**Xenopus tropicalis RNA helicase (ddx3x)**

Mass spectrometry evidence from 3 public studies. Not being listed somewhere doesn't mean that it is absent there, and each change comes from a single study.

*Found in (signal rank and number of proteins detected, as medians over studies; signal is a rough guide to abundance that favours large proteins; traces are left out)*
- toe tip with claw — no. 310 of 2100 (1 study)
- toe tip — no. 440 of 2300 (1 study)
- back skin — no. 760 of 2100 (1 study)
- embryo — no. 1200 of 1900 (1 study)

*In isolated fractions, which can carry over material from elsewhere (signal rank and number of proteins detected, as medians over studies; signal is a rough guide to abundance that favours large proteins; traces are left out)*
- skin, stratum corneum — no. 330 of 1200 (1 study)

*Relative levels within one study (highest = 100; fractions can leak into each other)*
- toe tip with claw 100, toe tip 54, back skin 27

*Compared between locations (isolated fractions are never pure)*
- Xenopus tropicalis; clawed inner toe tips vs back skin: 4.5× higher (n=3)